# Pre-mRNA-processing-splicing factor 8, putative (PF3D7_0405400), Plasmodium falciparum

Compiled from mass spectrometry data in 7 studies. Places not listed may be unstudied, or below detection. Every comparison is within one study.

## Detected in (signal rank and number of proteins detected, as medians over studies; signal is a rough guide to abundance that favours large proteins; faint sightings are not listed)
  asexual blood stage (Plasmodium falciparum with Homo sapiens) [#590 of 5900 (1 study)]
  gametocytes [#570 of 4300 (1 study)]
  cultured cells [#540 of 3800 (2 studies, 470 to 620)]
  cultured cells (Plasmodium falciparum with Homo sapiens) [#1000 of 2500 (1 study)]
  stage V gametocytes [#1100 of 2300 (1 study)]

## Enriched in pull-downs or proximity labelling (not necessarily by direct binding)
  anti-GFP immunoprecipitates from soluble extracts of Plasmodium falciparum 3D7 late trophozoites and schizonts | GEXP15-HA-GFP IP vs parental strain IP | 4.6-fold (n=3)
  streptavidin pull-downs from schizont-stage Plasmodium falciparum NF54 parasites cultured in human erythrocytes | PfSAMS-GFP-BirA pull-down vs wild-type NF54 control pull-down | 4.2-fold (n=3)